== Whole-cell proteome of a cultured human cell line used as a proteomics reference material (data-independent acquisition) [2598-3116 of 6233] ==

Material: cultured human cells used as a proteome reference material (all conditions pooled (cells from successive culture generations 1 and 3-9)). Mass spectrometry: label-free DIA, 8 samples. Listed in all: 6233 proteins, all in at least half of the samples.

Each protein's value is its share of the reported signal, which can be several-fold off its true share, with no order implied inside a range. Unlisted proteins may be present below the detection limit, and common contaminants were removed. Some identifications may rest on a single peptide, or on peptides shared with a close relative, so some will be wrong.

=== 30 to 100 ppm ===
Iron-sulfur clusters transporter ABCB7, mitochondrial (ABCB7)
ATP-binding cassette sub-family C member 3 (ABCC3)
ATP-binding cassette sub-family F member 3 (ABCF3)
Active breakpoint cluster region-related protein (ABR)
Short-chain specific acyl-CoA dehydrogenase, mitochondrial (ACADS)
Acylphosphatase-1 (ACYP1)
Disintegrin and metalloproteinase domain-containing protein 9 (ADAM9)
Adhesion G protein-coupled receptor E5 (ADGRE5)
Adipose-secreted signaling protein (ADISSP)
Activity-dependent neuroprotector homeobox protein (ADNP)
ADP-ribosylhydrolase ARH3 (ADPRS)
Adenylosuccinate lyase (ADSL)
Afadin (AFDN)
1-acyl-sn-glycerol-3-phosphate acyltransferase beta (AGPAT2)
Protein ELYS (AHCTF1)
GTP:AMP phosphotransferase AK3, mitochondrial (AK3)
Mitochondrial 10-formyltetrahydrofolate dehydrogenase (ALDH1L2)
Methylmalonate-semialdehyde/malonate-semialdehyde dehydrogenase [acylating], mitochondrial (ALDH6A1)
Dol-P-Man:Man(5)GlcNAc(2)-PP-Dol alpha-1,3-mannosyltransferase (ALG3)
Dolichyl-phosphate beta-glucosyltransferase (ALG5)
N-acetylglucosamine-6-phosphate deacetylase (AMDHD2)
Ankyrin-3 (ANK3)
Ankyrin repeat domain-containing protein 17 (ANKRD17)
AP-1 complex subunit sigma-1A (AP1S1)
AP-3 complex subunit mu-1 (AP3M1)
MICOS complex subunit MIC27 (APOOL)
ADP-ribosylation factor GTPase-activating protein 2 (ARFGAP2)
ADP-ribosylation factor GTPase-activating protein 3 (ARFGAP3)
Brefeldin A-inhibited guanine nucleotide-exchange protein 2 (ARFGEF2)
Arginine and glutamate-rich protein 1 (ARGLU1)
Rho GTPase-activating protein 10 (ARHGAP10)
Rho GTPase-activating protein 35 (ARHGAP35)
Rho GDP-dissociation inhibitor 2 (ARHGDIB)
Rho guanine nucleotide exchange factor 16 (ARHGEF16)
Beta-arrestin-1 (ARRB1)
Histone chaperone ASF1A (ASF1A)
Tether containing UBX domain for GLUT4 (ASPSCR1)
Endoplasmic reticulum transmembrane helix translocase (ATP13A1)
V-type proton ATPase 116 kDa subunit a 1 (ATP6V0A1)
V-type proton ATPase subunit H (ATP6V1H)
Ataxin-7-like protein 3B (ATXN7L3B)
Galactosylgalactosylxylosylprotein 3-beta-glucuronosyltransferase 3 (B3GAT3)
Pre-mRNA-splicing factor SPF27 (BCAS2)
Biogenesis of lysosome-related organelles complex 1 subunit 1 (BLOC1S1)
Ribosome biogenesis protein BMS1 homolog (BMS1)
Ester hydrolase C11orf54 (C11orf54)
UPF0598 protein C8orf82 (C8orf82)
Chromobox protein homolog 8 (CBX8)
Coiled-coil and C2 domain-containing protein 1A (CC2D1A)
Coiled-coil domain-containing protein 12 (CCDC12)
Copper chaperone for superoxide dismutase (CCS)
CD2 antigen cytoplasmic tail-binding protein 2 (CD2BP2)
Membrane cofactor protein (CD46)
CD99 antigen (CD99)
Anaphase-promoting complex subunit CDC26 (CDC26)
Cyclin-dependent kinase 7 (CDK7)
Cyclin-dependent kinase 9 (CDK9)
Cell adhesion molecule CEACAM6 (CEACAM6)
Histone H3-like centromeric protein A (CENPA)
Centrosomal protein of 170 kDa (CEP170)
Cingulin (CGN)
Mitochondrial intermembrane space import and assembly protein 40 (CHCHD4)
Chitinase domain-containing protein 1 (CHID1)
Charged multivesicular body protein 3 (CHMP3)
Charged multivesicular body protein 4a (CHMP4A)
Probable cytosolic iron-sulfur protein assembly protein CIAO1 (CIAO1)
Cytosolic iron-sulfur assembly component 2A (CIAO2A)
Protein CIP2A (CIP2A)
Citron Rho-interacting kinase (CIT)
Clathrin light chain B (CLTB)
COX assembly mitochondrial protein 2 homolog (CMC2)
Protein CMSS1 (CMSS1)
Cap-specific mRNA (nucleoside-2'-O-)-methyltransferase 1 (CMTR1)
CCR4-NOT transcription complex subunit 10 (CNOT10)
CCR4-NOT transcription complex subunit 3 (CNOT3)
Cytochrome c oxidase assembly factor 4 homolog, mitochondrial (COA4)
Catechol O-methyltransferase (COMT)
COP9 signalosome complex subunit 5 (COPS5)
Cytochrome c oxidase assembly protein COX14 (COX14)
Cytochrome c oxidase copper chaperone (COX17)
Cytochrome c oxidase subunit 7B, mitochondrial (COX7B)
Cytochrome c oxidase subunit 7C, mitochondrial (COX7C)
Cleavage and polyadenylation specificity factor subunit 2 (CPSF2)
Cleavage and polyadenylation specificity factor subunit 4 (CPSF4)
Cyclic AMP-responsive element-binding protein 1 (CREB1)
Cysteine-rich protein 1 (CRIP1)
RNA polymerase-associated protein CTR9 homolog (CTR9)
Pro-cathepsin H (CTSH)
Cullin-1 (CUL1)
Cullin-2 (CUL2)
Uncharacterized protein CXorf38 (CXorf38)
Cytochrome b5 (CYB5A)
Cytochrome P450 20A1 (CYP20A1)
1,25-dihydroxyvitamin D(3) 24-hydroxylase, mitochondrial (CYP24A1)
DDB1- and CUL4-associated factor 13 (DCAF13)
m7GpppX diphosphatase (DCPS)
Deoxycytidylate deaminase (DCTD)
Aromatic-L-amino-acid decarboxylase (DDC)
ATP-dependent RNA helicase DDX24 (DDX24)
ATP-dependent RNA helicase DDX51 (DDX51)
ATP-dependent RNA helicase DDX55 (DDX55)
Probable ATP-dependent RNA helicase DDX56 (DDX56)
DNA fragmentation factor subunit alpha (DFFA)
Dehydrogenase/reductase SDR family member 4 (DHRS4)
Dehydrogenase/reductase SDR family member 7 (DHRS7)
Pre-mRNA-splicing factor ATP-dependent RNA helicase DHX16 (DHX16)
Pre-mRNA-splicing factor ATP-dependent RNA helicase PRP16 (DHX38)
Death-inducer obliterator 1 (DIDO1)
Dimethyladenosine transferase (DIMT1)
Disco-interacting protein 2 homolog C (DIP2C)
Exosome complex exonuclease RRP44 (DIS3)
DnaJ homolog subfamily B member 12 (DNAJB12)
DnaJ homolog subfamily B member 6 (DNAJB6)
DnaJ homolog subfamily C member 11 (DNAJC11)
DnaJ homolog subfamily C member 8 (DNAJC8)
DNA (cytosine-5)-methyltransferase 1 (DNMT1)
5-hydroxymethyl-dUMP N-hydrolase (DNPH1)
Deoxynucleotidyltransferase terminal-interacting protein 2 (DNTTIP2)
Dipeptidyl peptidase 9 (DPP9)
Dynein light chain 2, cytoplasmic (DYNLL2)
Dynein light chain Tctex-type 1 (DYNLT1)
ER membrane protein complex subunit 9 (EMC9)
BRCA2-interacting transcriptional repressor EMSY (EMSY)
Endonuclease domain-containing 1 protein (ENDOD1)
Cytosolic endo-beta-N-acetylglucosaminidase (ENGASE)
Ephrin type-A receptor 2 (EPHA2)
Epiplakin (EPPK1)
GTPase Era, mitochondrial (ERAL1)
ELKS/Rab6-interacting/CAST family member 1 (ERC1)
General transcription and DNA repair factor IIH helicase subunit XPD (ERCC2)
Endogenous retrovirus group K3 member 1 (ERVK3-1)
ESF1 homolog (ESF1)
Electron transfer flavoprotein-ubiquinone oxidoreductase, mitochondrial (ETFDH)
Exocyst complex component 2 (EXOC2)
Exocyst complex component 3 (EXOC3)
Exosome complex component CSL4 (EXOSC1)
Exosome complex component RRP4 (EXOSC2)
Exosome complex component MTR3 (EXOSC6)
Exosome complex component RRP43 (EXOSC8)
Exosome complex component RRP45 (EXOSC9)
Fatty acid-binding protein, heart (FABP3)
Acyl-CoA 6-desaturase (FADS2)
Protein FAM162A (FAM162A)
Glycosaminoglycan xylosylkinase (FAM20B)
Protein FAM83H (FAM83H)
Choline/ethanolamine transporter FLVCR1 (FLVCR1)
Formin-like protein 2 (FMNL2)
Ketosamine-3-kinase (FN3KRP)
Fibronectin type III domain-containing protein 3B (FNDC3B)
FAD-dependent oxidoreductase domain-containing protein 1 (FOXRED1)
Alpha-ketoglutarate-dependent dioxygenase FTO (FTO)
Glycine amidinotransferase, mitochondrial (GATM)
Golgi-specific brefeldin A-resistance guanine nucleotide exchange factor 1 (GBF1)
Glutaryl-CoA dehydrogenase, mitochondrial (GCDH)
Gem-associated protein 5 (GEMIN5)
Gem-associated protein 7 (GEMIN7)
GDP-L-fucose synthase (GFUS)
ADP-ribosylation factor-binding protein GGA3 (GGA3)
GRB10-interacting GYF protein 2 (GIGYF2)
Alpha-galactosidase A (GLA)
Golgi apparatus protein 1 (GLG1)
Glia maturation factor beta (GMFB)
Mannose-1-phosphate guanylyltransferase catalytic subunit beta (GMPPB)
GMP reductase 2 (GMPR2)
Nucleolar GTP-binding protein 2 (GNL2)
Glucosamine 6-phosphate N-acetyltransferase (GNPNAT1)
Golgin subfamily A member 2 (GOLGA2)
Golgin subfamily B member 1 (GOLGB1)
Golgi SNAP receptor complex member 2 (GOSR2)
GPI-anchor transamidase component GPAA1 (GPAA1)
GPN-loop GTPase 1 (GPN1)
Gasdermin-E (GSDME)
Transcription initiation factor IIA subunit 2 (GTF2A2)
General transcription factor IIE subunit 1 (GTF2E1)
General transcription factor IIF subunit 1 (GTF2F1)
General transcription factor 3C polypeptide 3 (GTF3C3)
General transcription factor 3C polypeptide 4 (GTF3C4)
Glycogen [starch] synthase, muscle (GYS1)
Histone deacetylase 7 (HDAC7)
5'-deoxynucleotidase HDDC2 (HDDC2)
E3 ubiquitin-protein ligase HECTD1 (HECTD1)
Hydroxymethylglutaryl-CoA lyase, mitochondrial (HMGCL)
Heterogeneous nuclear ribonucleoprotein L-like (HNRNPLL)
Heat shock factor protein 1 (HSF1)
Putative heat shock protein HSP 90-alpha A4 (HSP90AA4P)
Serine protease HTRA2, mitochondrial (HTRA2)
Huntingtin-interacting protein K (HYPK)
Interferon gamma receptor 1 (IFNGR1)
Intraflagellar transport protein 27 homolog (IFT27)
Interferon regulatory factor 2-binding protein 1 (IRF2BP1)
Interferon regulatory factor 2-binding protein 2 (IRF2BP2)
Ubiquitin-like protein ISG15 (ISG15)
Kinesin-like protein KIF2A (KIF2A)
Kinesin light chain 4 (KLC4)
Kinetochore-associated protein 1 (KNTC1)
Importin subunit alpha-5 (KPNA1)
Laminin subunit gamma-1 (LAMC1)
Ragulator complex protein LAMTOR2 (LAMTOR2)
Inner nuclear membrane protein Man1 (LEMD3)
LIM and senescent cell antigen-like-containing domain protein 1 (LIMS1)
Protein LLP homolog (LLPH)
Leucyl-cystinyl aminopeptidase (LNPEP)
U6 snRNA-associated Sm-like protein LSm7 (LSM7)
Leucine zipper protein 1 (LUZP1)
Tyrosine-protein kinase Lyn (LYN)
Leucine zipper transcription factor-like protein 1 (LZTFL1)
m-AAA protease-interacting protein 1, mitochondrial (MAIP1)
Amine oxidase [flavin-containing] A (MAOA)
Microtubule-associated protein 1S (MAP1S)
Dual specificity mitogen-activated protein kinase kinase 3 (MAP2K3)
Dual specificity mitogen-activated protein kinase kinase 4 (MAP2K4)
Mitogen-activated protein kinase kinase kinase kinase 4 (MAP4K4)
Mitogen-activated protein kinase 3 (MAPK3)
NADP-dependent malic enzyme, mitochondrial (ME3)
Male-enhanced antigen 1 (MEA1)
tRNA (guanine-N(7)-)-methyltransferase (METTL1)
Mitochondrial fission factor (MFF)
Mitofusin-2 (MFN2)
Lysosomal dipeptide transporter MFSD1 (MFSD1)
Molybdate-anion transporter (MFSD5)
Corrinoid adenosyltransferase MMAB (MMAB)
Multiple myeloma tumor-associated protein 2 (MMTAG2)
Methylmalonyl-CoA mutase, mitochondrial (MMUT)
CDK-activating kinase assembly factor MAT1 (MNAT1)
MOB-like protein phocein (MOB4)
Protein MON2 homolog (MON2)
Helicase MOV-10 (MOV10)
3-mercaptopyruvate sulfurtransferase (MPST)
Methylthioribose-1-phosphate isomerase (MRI1)
Large ribosomal subunit protein uL10m (MRPL10)
Large ribosomal subunit protein uL15m (MRPL15)
Large ribosomal subunit protein bL17m (MRPL17)
Large ribosomal subunit protein uL18m (MRPL18)
Large ribosomal subunit protein bL19m (MRPL19)
Large ribosomal subunit protein uL2m (MRPL2)
Large ribosomal subunit protein bL21m (MRPL21)
Large ribosomal subunit protein mL39 (MRPL39)
Large ribosomal subunit protein uL4m (MRPL4)
Large ribosomal subunit protein mL43 (MRPL43)
Large ribosomal subunit protein mL49 (MRPL49)
Large ribosomal subunit protein mL50 (MRPL50)
Large ribosomal subunit protein mL53 (MRPL53)
Large ribosomal subunit protein mL54 (MRPL54)
Large ribosomal subunit protein mL62 (MRPL58)
Small ribosomal subunit protein bS16m (MRPS16)
Large ribosomal subunit protein mL66 (MRPS18A)
Small ribosomal subunit protein mS40 (MRPS18B)
Small ribosomal subunit protein uS3m (MRPS24)
Small ribosomal subunit protein mS35 (MRPS35)
Small ribosomal subunit protein uS5m (MRPS5)
Protein misato homolog 1 (MSTO1)
NADH-ubiquinone oxidoreductase chain 4 (MT-ND4)
Mitochondrial carrier homolog 1 (MTCH1)
Monofunctional C1-tetrahydrofolate synthase, mitochondrial (MTHFD1L)
Translation initiation factor IF-2, mitochondrial (MTIF2)
Metaxin-2 (MTX2)
Multivesicular body subunit 12A (MVB12A)
Mevalonate kinase (MVK)
c-Myc-binding protein (MYCBP)
Unconventional myosin-Id (MYO1D)
SH2/SH3 adapter protein NCK1 (NCK1)
NADH dehydrogenase [ubiquinone] 1 alpha subcomplex subunit 12 (NDUFA12)
NADH dehydrogenase [ubiquinone] 1 alpha subcomplex assembly factor 4 (NDUFAF4)
NADH dehydrogenase [ubiquinone] 1 beta subcomplex subunit 5, mitochondrial (NDUFB5)
Adaptin ear-binding coat-associated protein 1 (NECAP1)
E3 ubiquitin-protein ligase NEDD4 (NEDD4)
Serine/threonine-protein kinase Nek7 (NEK7)
Negative elongation factor A (NELFA)
Negative elongation factor B (NELFB)
Negative elongation factor C/D (NELFCD)
Negative elongation factor E (NELFE)
Na(+)/H(+) exchange regulatory cofactor NHE-RF2 (NHERF2)
NHL repeat-containing protein 2 (NHLRC2)
NIF3-like protein 1 (NIF3L1)
Deaminated glutathione amidase (NIT1)
Nucleolar complex protein 3 homolog (NOC3L)
Nucleolar protein 4-like (NOL4L)
Nucleolar protein 6 (NOL6)
Ribosome biogenesis protein NOP53 (NOP53)
Nuclear receptor 2C2-associated protein (NR2C2AP)
5'(3')-deoxyribonucleotidase, cytosolic type (NT5C)
5'-nucleotidase domain-containing protein 1 (NT5DC1)
Cytosolic Fe-S cluster assembly factor NUBP1 (NUBP1)
U8 snoRNA-decapping enzyme (NUDT16)
Diphosphoinositol polyphosphate phosphohydrolase 2 (NUDT4)
ADP-ribose pyrophosphatase, mitochondrial (NUDT9)
Kinetochore protein Nuf2 (NUF2)
FMR1-interacting protein NUFIP2 (NUFIP2)
Nuclear pore complex protein Nup133 (NUP133)
Nucleoporin p54 (NUP54)
Nucleolar and spindle-associated protein 1 (NUSAP1)
Ornithine aminotransferase, mitochondrial (OAT)
Opioid growth factor receptor (OGFR)
Optic atrophy 3 protein (OPA3)
Protein OS-9 (OS9)
tRNA N6-adenosine threonylcarbamoyltransferase (OSGEP)
Osteoclast-stimulating factor 1 (OSTF1)
OTU domain-containing protein 7B (OTUD7B)
Esterase OVCA2 (OVCA2)
P2X purinoceptor 4 (P2RX4)
Prolyl 4-hydroxylase subunit alpha-1 (P4HA1)
Serine/threonine-protein kinase PAK 4 (PAK4)
PALM2-AKAP2 fusion protein (PALM2AKAP2)
Mitochondrial import inner membrane translocase subunit TIM16 (PAM16)
Poly(A) polymerase alpha (PAPOLA)
Poly(A)-specific ribonuclease PARN (PARN)
Alpha-parvin (PARVA)
Protein PAT1 homolog 1 (PATL1)
Programmed cell death protein 2-like (PDCD2L)
Protein disulfide-isomerase A5 (PDIA5)
PDZ and LIM domain protein 7 (PDLIM7)
Astrocytic phosphoprotein PEA-15 (PEA15)
Peroxisomal targeting signal 1 receptor (PEX5)
6-phosphofructo-2-kinase/fructose-2,6-bisphosphatase 3 (PFKFB3)
PHD finger protein 14 (PHF14)
Pleckstrin homology-like domain family A member 2 (PHLDA2)
GPI-anchor transamidase component PIGT (PIGT)
GPI-anchor transamidase component PIGU (PIGU)
Phosphatidylinositol 4-phosphate 3-kinase C2 domain-containing subunit alpha (PIK3C2A)
Peptidyl-prolyl cis-trans isomerase NIMA-interacting 1 (PIN1)
PITH domain-containing protein 1 (PITHD1)
Serine/threonine-protein kinase N2 (PKN2)
Pleckstrin homology domain-containing family A member 6 (PLEKHA6)
Perilipin-4 (PLIN4)
Serine/threonine-protein kinase PLK1 (PLK1)
Pleiotropic regulator 1 (PLRG1)
Phospholipid scramblase 1 (PLSCR1)
Protein POF1B (POF1B)
Pogo transposable element with ZNF domain (POGZ)
DNA-directed RNA polymerase I subunit RPA2 (POLR1B)
DNA-directed RNA polymerase II subunit RPB1 (POLR2A)
DNA-directed RNA polymerases I, II, and III subunit RPABC3 (POLR2H)
DNA-directed RNA polymerases I, II, and III subunit RPABC5 (POLR2L)
Ribonuclease P protein subunit p20 (POP7)
Suppressor of SWI4 1 homolog (PPAN)
Liprin-alpha-1 (PPFIA1)
Liprin-beta-2 (PPFIBP2)
Peptidyl-prolyl cis-trans isomerase-like 3 (PPIL3)
Protein phosphatase 1B (PPM1B)
Protein phosphatase 1F (PPM1F)
Serine/threonine-protein phosphatase 1 regulatory subunit 10 (PPP1R10)
Protein phosphatase 1 regulatory subunit 14B (PPP1R14B)
Nuclear inhibitor of protein phosphatase 1 (PPP1R8)
Serine/threonine-protein phosphatase 4 regulatory subunit 1 (PPP4R1)
Serine/threonine-protein phosphatase 4 regulatory subunit 3A (PPP4R3A)
Serine/threonine-protein phosphatase 6 catalytic subunit (PPP6C)
Serine/threonine-protein phosphatase 6 regulatory subunit 1 (PPP6R1)
Serine/threonine-protein phosphatase 6 regulatory subunit 3 (PPP6R3)
Protein regulator of cytokinesis 1 (PRC1)
Proline-rich protein PRCC (PRCC)
Protein kinase C beta type (PRKCB)
Protein arginine N-methyltransferase 3 (PRMT3)
Major prion protein (PRNP)
Proline-rich protein 15 (PRR15)
Phosphoribosyltransferase domain-containing protein 1 (PRTFDC1)
PSME3-interacting protein (PSME3IP1)
Small ribosomal subunit protein mS39 (PTCD3)
Phosphatidylserine synthase 1 (PTDSS1)
Phosphatidylserine synthase 2 (PTDSS2)
Prostaglandin F2 receptor negative regulator (PTGFRN)
Putative peptidyl-tRNA hydrolase PTRHD1 (PTRHD1)
Pumilio homolog 3 (PUM3)
Glycogen phosphorylase, liver form (PYGL)
Sulfhydryl oxidase 2 (QSOX2)
Ras-related protein Rab-12 (RAB12)
Ras-related protein Rab-27A (RAB27A)
Ras-related protein Rab-5A (RAB5A)
Guanine nucleotide exchange factor MSS4 (RABIF)
Rac GTPase-activating protein 1 (RACGAP1)
Ankycorbin (RAI14)
Rap1 GTPase-GDP dissociation stimulator 1 (RAP1GDS1)
Ribonucleoprotein PTB-binding 1 (RAVER1)
Pre-mRNA-splicing factor RBM22 (RBM22)
RNA-binding protein 34 (RBM34)
RNA-binding motif, single-stranded-interacting protein 1 (RBMS1)
CAAX prenyl protease 2 (RCE1)
RNA 3'-terminal phosphate cyclase-like protein (RCL1)
Oligoribonuclease, mitochondrial (REXO2)
Replication factor C subunit 3 (RFC3)
Man(5)GlcNAc(2)-PP-dolichol translocation protein RFT1 (RFT1)
Receptor-interacting serine/threonine-protein kinase 2 (RIPK2)
E3 ubiquitin-protein ligase RNF114 (RNF114)
Rho-associated protein kinase 1 (ROCK1)
Protein XRP2 (RP2)
Ribosome production factor 2 homolog (RPF2)
Large ribosomal subunit protein eL37 (RPL37)
Regulation of nuclear pre-mRNA domain-containing protein 1A (RPRD1A)
Regulation of nuclear pre-mRNA domain-containing protein 2 (RPRD2)
Ribonucleoside-diphosphate reductase subunit M2 (RRM2)
Ribonucleoside-diphosphate reductase subunit M2 B (RRM2B)
RRP15-like protein (RRP15)
RNA 3'-terminal phosphate cyclase (RTCA)
45 kDa calcium-binding protein (SDF4)
SEC14-like protein 1 (SEC14L1)
Protein transport protein Sec24B (SEC24B)
Sentrin-specific protease 3 (SENP3)
Small EDRK-rich factor 2 (SERF2)
Glia-derived nexin (SERPINE2)
Actin-histidine N-methyltransferase (SETD3)
Splicing factor 3B subunit 5 (SF3B5)
SHC-transforming protein 1 (SHC1)
Paired amphipathic helix protein Sin3a (SIN3A)
Superkiller complex protein 2 (SKIC2)
Superkiller complex protein 3 (SKIC3)
Superkiller complex protein 8 (SKIC8)
Sialin (SLC17A5)
Mitochondrial carnitine/acylcarnitine carrier protein (SLC25A20)
GDP-fucose transporter 1 (SLC35C1)
Sodium-coupled neutral amino acid transporter 7 (SLC38A7)
Sodium bicarbonate cotransporter 3 (SLC4A7)
Solute carrier family 52, riboflavin transporter, member 2 (SLC52A2)
SWI/SNF-related matrix-associated actin-dependent regulator of chromatin subfamily A member 2 (SMARCA2)
SWI/SNF-related matrix-associated actin-dependent regulator of chromatin subfamily B member 1 (SMARCB1)
Sphingomyelin phosphodiesterase 4 (SMPD4)
Synaptosomal-associated protein 23 (SNAP23)
Sorting nexin-6 (SNX6)
Sorting nexin-8 (SNX8)
Sterol O-acyltransferase 1 (SOAT1)
28S rRNA (uridine-N(3))-methyltransferase (SPOUT1)
Splicing regulatory glutamine/lysine-rich protein 1 (SREK1)
Double-stranded RNA-binding protein Staufen homolog 2 (STAU2)
Spermatid perinuclear RNA-binding protein (STRBP)
Striatin (STRN)
Syntaxin-16 (STX16)
Syntaxin-6 (STX6)
Syntaxin-binding protein 2 (STXBP2)
Syntaxin-binding protein 3 (STXBP3)
Protein SGT1 homolog (SUGT1)
Small ubiquitin-related modifier 2 (SUMO2)
Transcription elongation factor SPT6 (SUPT6H)
Surfeit locus protein 1 (SURF1)
E3 ubiquitin-protein ligase synoviolin (SYVN1)
Transcription initiation factor TFIID subunit 4 (TAF4)
Phosphatidate cytidylyltransferase, mitochondrial (TAMM41)
Serine/threonine-protein kinase TAO1 (TAOK1)
Antigen peptide transporter 1 (TAP1)
TBC1 domain family member 13 (TBC1D13)
FAST kinase domain-containing protein 4 (TBRG4)
Tudor and KH domain-containing protein (TDRKH)
Testis-expressed protein 264 (TEX264)
Dimethyladenosine transferase 1, mitochondrial (TFB1M)
Dimethyladenosine transferase 2, mitochondrial (TFB2M)
Trans-Golgi network integral membrane protein 2 (TGOLN2)
THO complex subunit 3 (THOC3)
THO complex subunit 5 (THOC5)
tRNA (guanine(6)-N(2))-methyltransferase THUMP3 (THUMPD3)
Thymocyte nuclear protein 1 (THYN1)
Mitochondrial import inner membrane translocase subunit Tim17-B (TIMM17B)
Mitochondrial import inner membrane translocase subunit Tim23 (TIMM23)
Complex I assembly factor TIMMDC1, mitochondrial (TIMMDC1)
Transmembrane 9 superfamily member 1 (TM9SF1)
Transmembrane emp24 domain-containing protein 7 (TMED7)
Transmembrane protein 160 (TMEM160)
Transmembrane protein 164 (TMEM164)
Transmembrane protein 184C (TMEM184C)
Transmembrane protein 245 (TMEM245)
Trimeric intracellular cation channel type B (TMEM38B)
Transmembrane protein 50A (TMEM50A)
Thymosin beta-4 (TMSB4X)
Transmembrane and ubiquitin-like domain-containing protein 1 (TMUB1)
Tumor necrosis factor alpha-induced protein 2 (TNFAIP2)
Target of Myb1 membrane trafficking protein (TOM1)
TOM1-like protein 1 (TOM1L1)
DNA topoisomerase 2-beta (TOP2B)
Torsin-1A-interacting protein 2 (TOR1AIP2)
EKC/KEOPS complex subunit TP53RK (TP53RK)
Trophoblast glycoprotein (TPBG)
Tripeptidyl-peptidase 2 (TPP2)
E3 ubiquitin-protein ligase TRIP12 (TRIP12)
tRNA (adenine(58)-N(1))-methyltransferase non-catalytic subunit TRM6 (TRMT6)
tRNA (adenine(58)-N(1))-methyltransferase catalytic subunit TRMT61A (TRMT61A)
tRNA-splicing endonuclease subunit Sen34 (TSEN34)
U5 small nuclear ribonucleoprotein TSSC4 (TSSC4)
Tubulin beta-2B chain (TUBB2B)
Thioredoxin-like protein 4A (TXNL4A)
Thymidylate synthase (TYMS)
Ubiquitin-like modifier-activating enzyme 5 (UBA5)
Ubiquitin-conjugating enzyme E2 C (UBE2C)
Ubiquitin-conjugating enzyme E2 D1 (UBE2D1/UBE2D4)
Ubiquitin-conjugating enzyme E2 H (UBE2H)
Ubiquitin-conjugating enzyme E2 S (UBE2S)
Ubiquitin-like protein 5 (UBL5)
Ubiquitin carboxyl-terminal hydrolase isozyme L3 (UCHL3)
Ubiquitin-fold modifier-conjugating enzyme 1 (UFC1)
E3 ubiquitin-protein ligase UHRF1 (UHRF1)
Uracil-DNA glycosylase (UNG)
Regulator of nonsense transcripts 3B (UPF3B)
Ubiquinol-cytochrome c reductase complex assembly factor 2 (UQCC2)
Nucleolar pre-ribosomal-associated protein 1 (URB1)
Unhealthy ribosome biogenesis protein 2 homolog (URB2)
Uroporphyrinogen decarboxylase (UROD)
Ubiquitin carboxyl-terminal hydrolase 15 (USP15)
Ubiquitin carboxyl-terminal hydrolase 8 (USP8)
Small subunit processome component 20 homolog (UTP20)
Vesicle-associated membrane protein 8 (VAMP8)
Guanine nucleotide exchange factor VAV2 (VAV2)
Vacuole membrane protein 1 (VMP1)
Vacuolar protein sorting-associated protein 33A (VPS33A)
WASH complex subunit 2C (WASHC2C)
WASH complex subunit 3 (WASHC3)
Actin nucleation-promoting factor WASL (WASL)
pre-mRNA 3' end processing protein WDR33 (WDR33)
WD repeat-containing protein 36 (WDR36)
tRNA (guanine-N(7)-)-methyltransferase non-catalytic subunit WDR4 (WDR4)
WD repeat-containing protein 74 (WDR74)
WD repeat-containing protein 75 (WDR75)
WD repeat-containing protein 82 (WDR82)
Pre-mRNA-splicing factor SYF1 (XAB2)
YLP motif-containing protein 1 (YLPM1)
ATP-dependent zinc metalloprotease YME1L1 (YME1L1)
Zinc finger CCCH domain-containing protein 11A (ZC3H11A)
Zinc finger CCCH domain-containing protein 18 (ZC3H18)
Zinc finger CCHC domain-containing protein 8 (ZCCHC8)
Zinc finger protein-like 1 (ZFPL1)
Zinc finger protein 148 (ZNF148)
Zinc finger protein 706 (ZNF706)
Zinc finger protein ZPR1 (ZPR1)
Zinc finger Ran-binding domain-containing protein 2 (ZRANB2)
Centromere/kinetochore protein zw10 homolog (ZW10)